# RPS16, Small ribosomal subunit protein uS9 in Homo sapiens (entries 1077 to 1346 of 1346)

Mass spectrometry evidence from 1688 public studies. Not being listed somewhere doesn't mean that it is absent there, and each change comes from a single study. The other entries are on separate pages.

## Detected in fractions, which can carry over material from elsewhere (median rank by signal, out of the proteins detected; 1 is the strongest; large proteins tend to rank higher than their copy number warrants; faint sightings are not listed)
- A549 cells, early endosomes (Homo sapiens with Influenza A virus) [#490 of 7400 (1 study)]
- pancreatic cancer cells, culture medium [#210 of 1300 (1 study)]
- HEK293 cells, chromatin [#390 of 4500 (1 study)]
- lung cancer cell lines, culture medium [#370 of 4100 (1 study)]
- Caco-2 cells, culture medium [#260 of 2100 (2 studies, 230 to 300)]
- CD4+ T cells, cell surface [#120 of 420 (1 study)]
- lung, soluble fraction [#280 of 2300 (1 study)]
- LoVo cells, extracellular vesicles [#260 of 2000 (1 study)]
- Kelly cells, plasma membrane [#350 of 3400 (1 study)]
- BJ fibroblasts, protein aggregates [#230 of 1500 (1 study)]
- U937 cells, culture medium [#280 of 2100 (1 study)]
- T98G cells, culture medium [#130 of 450 (1 study)]
- MT-2 cells, extracellular vesicles (Homo sapiens with human T-lymphotropic virus 1) [#150 of 570 (1 study)]
- U2OS cells, chromatin [#370 of 3600 (2 studies, 110 to 640)]
- T cells, extracellular vesicles [#150 of 560 (1 study)]
- MDA-MB-231 cells, membranes [#420 of 4300 (1 study)]
- BEAS-2B cells, nucleus [#390 of 3600 (1 study)]
- HaCaT cells, culture medium [#230 of 1300 (1 study)]
- K562 cells, mitochondria soluble fraction [#300 of 2200 (1 study)]
- HUVEC, extracellular vesicles (Homo sapiens with Zika virus) [#170 of 660 (1 study)]
- SH-SY5Y cells, plasma membrane [#450 of 4600 (1 study)]
- natural killer cells, extracellular vesicles [#180 of 700 (1 study)]
- KBM-7 cells, chromatin [#380 of 3200 (1 study)]
- NGP cells, plasma membrane [#490 of 5500 (1 study)]
- CD4+ T cells, extracellular vesicles [#210 of 1000 (1 study)]
- brain white matter, myelin [#460 of 4600 (1 study)]
- neuroblastoma tumoroids, culture medium [#240 of 1200 (1 study)]
- HCT116 cells, culture medium [#330 of 2400 (1 study)]
- substantia nigra pars compacta, neuromelanin granules [#240 of 1200 (1 study)]
- virions (Human betaherpesvirus 5 with Homo sapiens) [#330 of 2300 (2 studies, 160 to 510)]
- SU-DHL-5 cells, chromatin [#400 of 3400 (1 study)]
- K562 cells, mitochondria insoluble fraction [#360 of 2700 (1 study)]
- HCT116 cells, membranes [#390 of 3100 (2 studies, 220 to 560)]
- HCT116 cells, nucleus [#390 of 3100 (4 studies, 200 to 560)]
- cerebral cortex, microvessels [#550 of 6100 (1 study)]
- fibroblasts, culture medium [#300 of 1700 (1 study)]
- naive pluripotent stem cells, chromatin [#530 of 5600 (1 study)]
- liver, low-speed pellet [#430 of 3600 (1 study)]
- glioblastoma cells, mitochondria-associated membranes [#620 of 7500 (1 study)]
- NCI-H2081 cells, culture medium [#270 of 1400 (1 study)]
- lung adenocarcinoma cell lines, membranes [#350 of 2200 (1 study)]
- P493-6 cells, membranes [#390 of 2700 (1 study)]
- ASC52telo cells, extracellular vesicles [#450 of 3700 (1 study)]
- IMR-5 cells, plasma membrane [#500 of 4500 (1 study)]
- HEK293 cells, mitochondria [#490 of 4200 (5 studies, 260 to 770)]
- NB-EBC1 cells, plasma membrane [#540 of 5000 (1 study)]
- adipocytes, extracellular vesicles [#230 of 920 (1 study)]
- ascites, extracellular vesicles [#310 of 1600 (2 studies, 260 to 360)]
- OE21 cells, culture medium [#270 of 1200 (1 study)]
- liver, RIPA-insoluble fraction [#310 of 1600 (1 study)]
- KM12L4a cells, culture medium [#410 of 2700 (1 study)]
- HT-29 cells, culture medium [#370 of 2200 (1 study)]
- trophectoderm stem cells, extracellular vesicles [#380 of 2300 (1 study)]
- HL-60 cells, SMA-resistant membranes [#300 of 1400 (1 study)]
- HAP1 cells, mitochondria [#430 of 2700 (1 study)]
- SW480 cells, culture medium [#500 of 3700 (2 studies, 330 to 670)]
- A549 cells, late endosomes (Homo sapiens with Influenza A virus) [#720 of 7200 (1 study)]
- A549 cells, culture medium [#450 of 2900 (2 studies, 350 to 560)]
- SHEP21N cells, membranes [#490 of 3200 (1 study)]
- LoVo cells, culture medium [#400 of 2100 (1 study)]
- HCT116 cells, cytoplasm [#480 of 3000 (2 studies, 210 to 750)]
- MDA-MB-231 cells, culture medium [#470 of 2800 (2 studies, 460 to 480)]
- MIHA cells, extracellular vesicles [#380 of 1800 (1 study)]
- stem cells from human exfoliated deciduous teeth, culture medium [#410 of 2100 (1 study)]
- angular gyrus, sarkosyl-insoluble fraction [#770 of 7500 (1 study)]
- MCF10A cells, extracellular vesicles [#410 of 2100 (1 study)]
- PC-3 cells, extracellular vesicles [#550 of 3600 (1 study)]
- HEK293T cells, mitochondria [#490 of 2800 (2 studies, 300 to 670)]
- Caco-2 cells, extracellular vesicles [#380 of 1700 (1 study)]
- Huh7 cells, cytoplasm [#700 of 5700 (1 study)]
- PANC-1 cells, extracellular vesicles [#470 of 2500 (1 study)]
- MCF-12F cells, mitochondria [#430 of 2100 (1 study)]
- H1703 cells, culture medium [#310 of 1100 (1 study)]
- dental pulp stem cells, culture medium [#460 of 2300 (1 study)]
- DOK cells, migrasomes [#460 of 2300 (1 study)]
- fetal cortex cerebroids, insoluble extracellular matrix fraction [#490 of 2500 (1 study)]
- mesenchymal stromal cells, extracellular vesicles [#470 of 2200 (1 study)]
- Man-13 embryonic stem cells, culture medium [#480 of 2300 (1 study)]
- MDA-MB-468 cells, culture medium [#500 of 2400 (1 study)]
- amniotic fluid, extracellular vesicles [#650 of 4100 (2 studies, 470 to 820)]
- IMR-90 cells, soluble fraction [#850 of 7100 (1 study)]
- KU812 cells, RNA-binding proteome [#380 of 1400 (1 study)]
- fibroblasts, nucleus [#820 of 6600 (1 study)]
- bronchial epithelial cells, mucus [#640 of 4000 (1 study)]
- IMR-90 cells, lysosomes [#370 of 1300 (1 study)]
- fibroblasts, nucleus (Homo sapiens with Murine respirovirus) [#850 of 6600 (1 study)]
- skin, amyloid fibril extract [#450 of 1900 (1 study)]
- COLO 205 cells, culture medium [#490 of 2200 (1 study)]
- HCT116 cells, mitochondria [#550 of 2700 (1 study)]
- Ewing sarcoma xenograft tumors, plasma membrane (Homo sapiens with Mus musculus) [#470 of 1800 (1 study)]
- HCC4018 cells, culture medium [#420 of 1500 (1 study)]
- OMM2.5 cells, extracellular vesicles [#440 of 1600 (1 study)]
- angular gyrus, Sarkosyl-soluble fraction [#700 of 4000 (1 study)]
- HEK293T cells, culture medium [#440 of 1600 (1 study)]
- keratinocytes, integrin adhesion complexes [#430 of 1500 (1 study)]
- Caco-2 cells, membranes [#580 of 2600 (1 study)]
- MOLM-13 cells, mitochondria [#520 of 2100 (1 study)]
- breast adipose tissue, extracellular vesicles [#550 of 2300 (1 study)]
- MCF7 cells, membrane and organelle fraction [#500 of 1800 (1 study)]
- HEK293 cells, culture medium [#590 of 2500 (1 study)]
- K562 cells, mitochondria [#670 of 3100 (1 study)]
- HD-MB03 cells, nucleus [#550 of 2200 (1 study)]
- Huh7 cells, nucleus [#800 of 4200 (1 study)]
- iPSC-derived cortical neurons, insoluble fraction [#710 of 3200 (1 study)]
- 3D bone model, culture medium [#600 of 2300 (1 study)]
- nasal epithelial cells, mucus [#800 of 4000 (1 study)]
- HAP1 cells, nucleus [#670 of 2400 (1 study)]
- MDA-MB-231 cells, mitochondria [#620 of 2100 (1 study)]
- pancreatic cancer cell lines, cell surface [#810 of 3600 (1 study)]
- colorectal cancer organoids, culture medium [#840 of 3700 (1 study)]
- MIA PaCa-2 cells, culture medium [#710 of 2500 (1 study)]
- pancreatic ductal adenocarcinoma cells, secretome [#790 of 3100 (1 study)]
- HNSCC cell lines, culture medium [#800 of 3000 (1 study)]
- neuroblastoma xenograft, plasma membrane [#1100 of 4400 (1 study)]
- retina, lysis buffer extract [#1200 of 4400 (1 study)]
- NBL-S cells, plasma membrane [#1200 of 4800 (1 study)]
- PC-3 cells, membranes [#1200 of 4600 (1 study)]
- HBEC34-KT cells, culture medium [#1200 of 5000 (1 study)]
- retinal pigment epithelium, mitochondria-enriched fraction [#1200 of 4100 (1 study)]
- cerebral cortex, synaptoneurosomes [#1400 of 5400 (1 study)]
- fibroblasts, cytosol [#1600 of 6100 (1 study)]
- fibroblasts, cytosol (Homo sapiens with Murine respirovirus) [#1600 of 5900 (1 study)]

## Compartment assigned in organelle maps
- ribosome [Flp-In 293 cells, U2OS cells, SGBS adipocytes, THP-1 cells, iNeurons, CFBE41o- cells]

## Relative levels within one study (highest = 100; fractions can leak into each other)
- thyroid cancer cells 100, pleura cancer cell lines 88, kidney cancer cell lines 69, soft tissue cancer cell lines 68, down to bone cancer cell lines 33
- EBV B lymphoblastoid cells cell surface 100, BEL-1 cells cell surface 99, KOPN-8 cells cell surface 76, TOM-1 cells cell surface 63, down to REH cells cell surface 35
- SU.86.86 cells 100, TT cells 62, KYSE-270 cells 55, COR-L24 cells 47
- PANC-1 cells 100, HPAC cells 67, AsPC-1 cells 63, Panc 10.05 cells 35, down to MIA PaCa-2 cells 18
- pancreatic stellate cells 100, PANC-1 and stellate cell co-culture 35, PANC-1 cells 33
- pancreatic stellate cells 100, PANC-1 cells 34, PANC-1 and stellate cell co-culture 29
- bone marrow reticulocytes 100, reticulocytes 7
- fractions of HEK293T cells: microsomes 100, REEP5-positive ER membrane vesicles 64, whole 41
- fractions of HEK293T cells: microsomes 100, SEC61b-positive ER membrane vesicles 40, whole 24

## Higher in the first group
- PeS-9 (4 µM, 48 h) vs DMSO vehicle, in human 22Rv1 prostate cancer cells: 1.5-fold (n=3)
- riboflavin-deficient vs 1 µM riboflavin medium, 144 h, in human A375 melanoma cells: 1.6-fold (n=5)
- EBV infection (2 days) vs uninfected, in primary B cells isolated from human peripheral blood and cultured: 1.4-fold (n=3)
- EBV infection (4 days) vs uninfected, in primary B cells isolated from human peripheral blood and cultured: 1.4-fold (n=3)
- EBV infection (7 days) vs uninfected, in primary B cells isolated from human peripheral blood and cultured: 1.3-fold (n=3)
- EBV infection (14 days) vs uninfected, in primary B cells isolated from human peripheral blood and cultured: 1.3-fold (n=3)
- bone marrow (immature) reticulocytes vs circulating reticulocytes, in human bone marrow reticulocytes vs human circulating reticulocytes isolated from peripheral blood: 12-fold (n=4)
- 48 h after BCR stimulation vs before stimulation, in primary chronic lymphocytic leukemia B cells from peripheral blood of patients, cultured ex vivo: 1.8-fold (n=6)
- 96 h after BCR stimulation vs before stimulation, in primary chronic lymphocytic leukemia B cells from peripheral blood of patients, cultured ex vivo: 1.7-fold (n=6)
- colon tumour vs non-tumour mucosa, in extracellular vesicles isolated from the interstitium of human colon tissue: 3-fold (n=10)
- IL-1β vs vehicle control, in human HaCaT keratinocyte cell pellets: 1.5-fold (n=5)
- Httex1 72Q vs Httex1 16Q, in urea-soluble insoluble fraction of human HEK293 cells transfected with huntingtin exon 1 constructs: 3.2-fold (n=3)
- MG132 vs DMSO in cysteine-free medium, in human HEK293T cells: 1.6-fold (n=4)
- MARCHF6 knockout vs non-targeting control, in human HEK293T cells: 1.3-fold (n=3)
- Zika virus infection vs mock, in empty-vector control cells, in human Huh7.5 hepatoma cells transduced with lentivirus: 1.5-fold (n=4)
- dengue virus 2 infection vs mock, in empty-vector control cells, in human Huh7.5 hepatoma cells transduced with lentivirus: 1.5-fold (n=5)
- ATG12 knockout vs wild type, in day-12 induced neurons derived from human H9 embryonic stem cells: 1.9-fold (n=3)
- aneurysm tissue without thrombus vs control aorta, in infrarenal abdominal aorta tissue from human adults: 1.7-fold (n=5)
- JC polyomavirus infection (day 14) vs mock infection, in small extracellular vesicles from the supernatant of human iPSC-derived astrocytes: 1.7-fold (n=4)
- JC polyomavirus infection (day 21) vs mock infection, in small extracellular vesicles from the supernatant of human iPSC-derived astrocytes: 2.2-fold (n=4)
- JC polyomavirus infection (day 28) vs mock infection, in small extracellular vesicles from the supernatant of human iPSC-derived astrocytes: 1.8-fold (n=4)
- heat shock (0 h recovery) vs mock shock, in NP-40-soluble proteins of human K562 cells: 1.3-fold (n=3)
- hypoxia (1% O2, 48 h) then 5-day normoxic recovery vs normoxia at day 25, in iPSC-derived kidney organoids at day 25 of differentiation: 1.7-fold (n=4)
- HFrEF with right ventricular dysfunction vs non-failing donor hearts, in left ventricular myocardium of human hearts: 1.8-fold (n=10)
- fibrotic uninvolved airways vs non-fibrotic control airways, in airway cells laser-microdissected from human lung tissue sections: 1.6-fold (n=6)
- fibrotic honeycomb airways vs non-fibrotic control airways, in airway cells laser-microdissected from human lung tissue sections: 1.6-fold (n=6)
- formalin-fixed paraffin-embedded vs fresh frozen preservation, in WHO grade I meningioma tumour tissue from patients: 4.7-fold (n=8)
- COX4I1 sgRNA vs control sgRNA, in mitochondria isolated from human MOLM-13 Cas9-expressing leukemia cells: 1.3-fold (n=3)
- cisplatin-induced drug-resistant cells vs parental, in single human PC3 prostate cancer cells: 1.6-fold (n=72)
- 48 h after enzymatic dissociation vs undissociated monolayer, in human induced pluripotent stem cell-derived retinal pigment epithelium monolayers: 1.3-fold (n=3)
- HFrEF with right ventricular dysfunction vs non-failing donor hearts, in right ventricular myocardium of human hearts: 1.6-fold (n=10)

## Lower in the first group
- term vs second trimester gestation, in extracellular vesicles isolated from human amniotic fluid: 2-fold (n=6)
- ARDS vs healthy control, in sorted CD14++CD16- classical blood monocytes of adults: 3.2-fold (n=4)
- prototypic OROV BeAn infection vs mock, in brain organoids derived from human induced pluripotent stem cells: 2-fold (n=3)
- novel reassortant OROV infection vs mock, in brain organoids derived from human induced pluripotent stem cells: 1.8-fold (n=3)
- TWS119 (7 µmol/L) vs DMSO, in chronically stimulated human primary CD8+ T cells expanded in culture: 3.2-fold (n=3)
- day 25 vs day 0 of differentiation, in human cerebral organoids derived from stem cells: 1.4-fold (n=4)
- day 43 vs day 0 of differentiation, in human cerebral organoids derived from stem cells: 1.5-fold (n=4)
- day 70 vs day 0 of differentiation, in human cerebral organoids derived from stem cells: 1.7-fold (n=4)
- day 120 vs day 0 of differentiation, in human cerebral organoids derived from stem cells: 1.6-fold (n=4)
- L37AY40A mutant anastellin (30 µM, 24 h) vs untreated, in conditioned basal media from primary human coronary artery smooth muscle cells: quantified only in control (n=3)
- cortical organoids (IDMA medium) vs undifferentiated iPSCs, in 10-week cortical organoids differentiated from human induced pluripotent stem cells vs human induced pluripotent stem cells (UCLiOO017-A-1 line): 1.6-fold (n=3)
- FBL knockdown vs scrambled control, 96 h, in cultured human cells: 1.4-fold (n=3)
- STM METTL3 inhibitor vs DMSO, in cultured human cells: 1.4-fold (n=4)
- 30 days of differentiation vs undifferentiated stem cells, in human neocortex-derived neuroepithelial stem cell cultures: 1.6-fold (n=3)
- 60 days of differentiation vs undifferentiated stem cells, in human neocortex-derived neuroepithelial stem cell cultures: 1.7-fold (n=3)
- 90 days of differentiation vs undifferentiated stem cells, in human neocortex-derived neuroepithelial stem cell cultures: 2.3-fold (n=3)
- 120 days of differentiation vs undifferentiated stem cells, in human neocortex-derived neuroepithelial stem cell cultures: 1.6-fold (n=2)
- embryoid bodies vs iPSCs, in embryoid bodies differentiated from human hi12 iPSCs vs human hi12 induced pluripotent stem cells: 1.3-fold (n=3)
- neoplastic parenchyma vs histologically healthy acinar parenchyma, in microdissected parenchymal regions of pancreas from pancreatic ductal adenocarcinoma patients: 2.2-fold (n=9)
- USP18 knockout vs wild type, both treated with IFN, in human HAP1 cells: 1.6-fold (n=3)
- CSC-enriched spheroids in serum-free 3D culture vs adherent parental cells in serum-containing medium, in human HCT116 colorectal cancer cells: 3.8-fold (n=3)
- heat shock vs control, in crude chromatin fraction of human HEK293 cells: 2-fold (n=3)
- chronic heat stress 39 °C for 4 days vs 37 °C, Hsp90α knockout, in human HEK293T cells: 1.6-fold (n=3)
- chronic heat stress 39 °C for 4 days vs 37 °C, Hsp90β knockout, in human HEK293T cells: 1.5-fold (n=3)
- tangle-bearing neurons from Alzheimer's disease vs control neurons, in laser-microdissected hippocampal neurons (CA1 and subiculum) from post-mortem human brain: 1.8-fold (n=11)
- Torin2 (24 h) vs DMSO, in human HMC3 microglial cells: 1.6-fold (n=3)
- LYN knockout vs wild type, in secreted proteins in serum-free conditioned medium of human HS-5 bone marrow stromal cells: 4.5-fold (n=3)
- poliovirus (3 h) vs mock, in polysomes isolated from human Huh7 cells: 2.9-fold (n=3)
- poliovirus (4 h) vs mock, in polysomes isolated from human Huh7 cells: 2.3-fold (n=3)
- day 7 vs day 0 of differentiation, in human imBMEP-A immortalized bone marrow erythroid progenitor cells: 1.8-fold (n=8)
- induced hepatocytes vs iPSCs, both control, in induced hepatocytes differentiated from human iPSCs in culture vs human induced pluripotent stem cells: 2.3-fold (n=5)
- Ngn2-induced neurons (18 days) vs hiPSCs, in human hiPSC-derived Ngn2-induced neurons vs human hiPSCs: 1.6-fold (n=2)
- day 4 vs day 0 of neuronal differentiation, in H9 human embryonic stem cells differentiating into induced neurons by NGN2 induction: 1.3-fold (n=2)
- day 6 vs day 0 of neuronal differentiation, in H9 human embryonic stem cells differentiating into induced neurons by NGN2 induction: 1.4-fold (n=2)
- day 8 vs day 0 of neuronal differentiation, in H9 human embryonic stem cells differentiating into induced neurons by NGN2 induction: 1.4-fold (n=2)
- day 10 vs day 0 of neuronal differentiation, in H9 human embryonic stem cells differentiating into induced neurons by NGN2 induction: 1.5-fold (n=2)
- day 12 vs day 0 of neuronal differentiation, in H9 human embryonic stem cells differentiating into induced neurons by NGN2 induction: 1.6-fold (n=2)
- 9 days of differentiation vs undifferentiated iPSCs, in human iPSC-derived NGN2-induced glial-free excitatory neurons (igNeurons) differentiated from iPSCs: 2.7-fold (n=3)
- day 40 neurons vs undifferentiated iPSCs, in human iPSC-derived NGN2-induced glial-free excitatory neurons (igNeurons) differentiated from iPSCs: 3.5-fold (n=3)
- day 7 of neuronal induction vs undifferentiated iPSCs, in human iPSC-derived cells carrying doxycycline-inducible NGN2, cultured feeder-free: 2-fold (n=3)
- day 14 of neuronal induction vs undifferentiated iPSCs, in human iPSC-derived cells carrying doxycycline-inducible NGN2, cultured feeder-free: 1.9-fold (n=3)
- day 17 of differentiation vs day 0, in human induced pluripotent stem cells differentiated into keratinocytes in culture: 1.7-fold (n=5)
- day 28 of neuronal differentiation vs undifferentiated iPSCs, in human KOLF2.1J iPSCs differentiated into neurons in culture: 1.7-fold (n=5)
- day 5 vs day 0 of doxycycline-induced NGN3 differentiation, in human NGN3-inducible iPSC-derived neurons (NGN3m line) differentiated in culture: 1.7-fold (n=3)
- day 5 vs day 3 of doxycycline-induced NGN3 differentiation, in human NGN3-inducible iPSC-derived neurons (NGN3m line) differentiated in culture: 1.6-fold (n=3)
- day 7 of differentiation vs day 0 iPSCs, in human Ff-I01 iPSCs differentiated into hepatocyte-like cells in 2D culture: 2.4-fold (n=3)
- day 9 of differentiation vs day 0 iPSCs, in human Ff-I01 iPSCs differentiated into hepatocyte-like cells in 2D culture: 2.1-fold (n=3)
- day 11 of differentiation vs day 0 iPSCs, in human Ff-I01 iPSCs differentiated into hepatocyte-like cells in 2D culture: 2.4-fold (n=3)
- day 13 of differentiation vs day 0 iPSCs, in human Ff-I01 iPSCs differentiated into hepatocyte-like cells in 2D culture: 3.3-fold (n=3)
- day 17 of differentiation vs day 0 iPSCs, in human Ff-I01 iPSCs differentiated into hepatocyte-like cells in 2D culture: 3-fold (n=2)
- differentiation day 1 (24 h) vs proliferating myoblasts (day -1), in immortalized human KM155C25 skeletal muscle satellite cells: 1.5-fold (n=3)
- differentiation day 2 (48 h) vs proliferating myoblasts (day -1), in immortalized human KM155C25 skeletal muscle satellite cells: 1.5-fold (n=3)
- differentiation day 3 (72 h) vs proliferating myoblasts (day -1), in immortalized human KM155C25 skeletal muscle satellite cells: 2.3-fold (n=3)
- differentiation day 4 (96 h) vs proliferating myoblasts (day -1), in immortalized human KM155C25 skeletal muscle satellite cells: 2.5-fold (n=3)
- day 15 of differentiation vs day 0, wild type, in human LUHMES cells differentiated towards neurons in culture: 2.4-fold (n=3)
- palbociclib (7 days) vs DMSO, in serum-containing medium, in human MDA-MB-231 breast cancer cells: 1.6-fold (n=2)
- palbociclib (7 days) vs DMSO, serum-free medium for the last 24 h, in human MDA-MB-231 breast cancer cells: 1.4-fold (n=3)
- 100 nM crenolanib vs DMSO control, in extracellular vesicles secreted by human MOLM-14 acute myeloid leukemia cells: 1.9-fold (n=3)
- 10 nM crenolanib plus 50 nM HPI-1 vs DMSO control, in extracellular vesicles secreted by human MOLM-14 acute myeloid leukemia cells: 1.9-fold (n=3)
- interferon gamma (M1 polarisation) vs M-CSF-only control, in surface proteins of human monocyte-derived macrophages differentiated in culture from CD14+ blood monocytes: 2.4-fold (n=2)
- differentiation time point 10 vs time point 1, in human iPSC-derived patterned motor neurons: 2.4-fold (n=2)
- compound T (48 h) vs DMSO, in human NCI-H660 cells: 1.6-fold (n=3)
- day 21 neural stem cells vs day 0 iPSCs, in 3D neural stem cell spheroids derived from human SBAD2 iPSCs by neural induction vs human SBAD2 induced pluripotent stem cells: 2.2-fold (n=5)
- pancreatic ductal adenocarcinoma vs normal, in formalin-fixed paraffin-embedded pancreas tissue from people: 2.8-fold (n=9)
- 500 nM brequinar (7 days) vs DMSO, in human PaTu-8902 pancreatic cancer cells: 1.8-fold (n=3)
- 5 uM brequinar (7 days) vs DMSO, in human PaTu-8902 pancreatic cancer cells: 2.8-fold (n=3)
- 5 uM brequinar (24 h) vs DMSO, in human PaTu-8988T pancreatic cancer cells: 1.4-fold (n=3)
- day 8 vs day 0 of neuronal induction, 2D culture, in human ReNcell neural stem cells differentiated into neurons: 1.4-fold (n=2)
- retinoic acid in 10% FBS for 6 days vs undifferentiated, in human SH-SY5Y neuroblastoma cells: 1.9-fold (n=3)
- retinoic acid then retinoic acid plus TPA in 10% FBS for 6 days vs undifferentiated, in human SH-SY5Y neuroblastoma cells: 2.2-fold (n=3)
- retinoic acid in 3% FBS for 6 days vs undifferentiated, in human SH-SY5Y neuroblastoma cells: 1.9-fold (n=3)
- retinoic acid then retinoic acid plus TPA in 3% FBS for 6 days vs undifferentiated, in human SH-SY5Y neuroblastoma cells: 1.9-fold (n=3)
- 500 nM decitabine vs untreated, in human SKOV3-IP1 ovarian cancer cells: 1.7-fold (n=3)
- leiomyosarcoma vs undifferentiated pleomorphic sarcoma, in formalin-fixed paraffin-embedded soft tissue sarcoma tumours from patients: 1.7-fold (n=10)
- FB23-2 (8 µM, 24 h) vs DMSO, in patient-derived SU-DIPGXIII diffuse midline glioma cells: 2.5-fold (n=3)
- oxaliplatin vs untreated, both with scramble siRNA, in human SW620 colorectal cancer cells: 4.4-fold (n=3)
- oxaliplatin vs untreated, both with OGT knockdown, in human SW620 colorectal cancer cells: 4.5-fold (n=3)
- DON vs untreated, in human U1 promonocytic cells latently infected with HIV-1: 1.3-fold (n=3)
- DON plus prostratin vs untreated, in human U1 promonocytic cells latently infected with HIV-1: 1.4-fold (n=3)
- DON plus prostratin vs untreated, in human U937 promonocytic cells: 1.4-fold (n=3)
- reconditioning with whole blood vs decellularized, in tissue-engineered human veins: 1.6-fold (n=15)

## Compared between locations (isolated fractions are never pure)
- EV-rich SEC fraction vs bulk protein SEC fraction, in Homo sapiens ascites: 11-fold higher (n=12)
- density fraction 8 vs fraction 1, in extracellular vesicles isolated by density gradient from postmortem brain tissue of individuals with Alzheimer's disease: 3.8-fold higher (n=5)
- P1 subpopulation vs unfractionated bulk sEVs, in Homo sapiens cardiac progenitor cells extracellular vesicles: 2-fold lower (n=4)
- nucleus vs cytosol, resting cells, in Homo sapiens CD4+ T cells: 2.7-fold lower (n=3)
- membrane/organelle fraction vs cytosol, resting cells, in Homo sapiens CD4+ T cells: 2.5-fold lower (n=3)
- isolated cerebral vessels vs bulk cortical tissue, in cortical brain tissue of healthy adult humans: 2.1-fold higher (n=4)
- nucleus vs cytoplasm in mock-infected cells, in Homo sapiens cultured cells: 1.6-fold higher (n=4)
- supermeres vs extracellular vesicle pellet, 2D culture, in conditioned medium of human DiFi colorectal cancer cells: 14-fold lower (n=3)
- supermeres vs extracellular vesicle pellet, 3D culture, in conditioned medium of human DiFi colorectal cancer cells: quantified only in EV pellet 3D (n=3)
- nuclear vs cytoplasmic fraction, mock-infected, in Homo sapiens foreskin fibroblasts: 1.6-fold lower (n=3)
- nuclear fraction vs cytoplasmic fraction, in Homo sapiens HEK293F cells: 1.9-fold lower (n=4)
- microsomes vs cell lysate, in human HEK293T cells expressing cleavable epitope-tagged REEP5: 2.3-fold higher (n=3)
- microsomes vs cell lysate, in human HEK293T cells expressing cleavable epitope-tagged SEC61b: 4-fold higher (n=3)
- KURAMOCHI vs NIHOVCAR3 cells, in Homo sapiens: 1.6-fold lower (n=6)
- low-density vs normal-density neutrophils, both from G-CSF-treated donors, in Homo sapiens: 2.6-fold higher (n=6)
- low-density vs normal-density neutrophils, both after surgery, in Homo sapiens: 3.3-fold higher (n=4)
- nucleus vs whole cell input, in human neural stem cells: 1.7-fold lower (n=4)
- nucleus vs cytosol, in human neural stem cells: 1.7-fold lower (n=4)
- islets vs exocrine tissue, non-pregnant, in Homo sapiens: 2.3-fold lower (n=6)
- skull vs pelvis, in Homo sapiens: 1.7-fold higher (n=15)
- small extracellular vesicles vs cell lysate, in human SW480 colorectal cancer cells: 2.9-fold lower (n=3)
- large extracellular vesicles vs cell lysate, in human SW480 colorectal cancer cells: 3.1-fold lower (n=3)
- small extracellular vesicles vs cell lysate, in human SW620 colorectal cancer cells: 12-fold lower (n=3)
- large extracellular vesicles vs cell lysate, in human SW620 colorectal cancer cells: 5-fold lower (n=3)

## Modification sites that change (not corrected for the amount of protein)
- S3 phosphorylation (P62249): vvDD-IL2 vaccinia virus infection vs mock, in human PANC-1 pancreatic carcinoma cells: 3.7-fold higher (n=4)
- Y82 phosphotyrosine (P62249): ETC-159 (56 h) vs vehicle, in orthotopic xenograft tumours of human HPAF-II pancreatic cancer cells in NSG mice: 1.6-fold lower (n=5)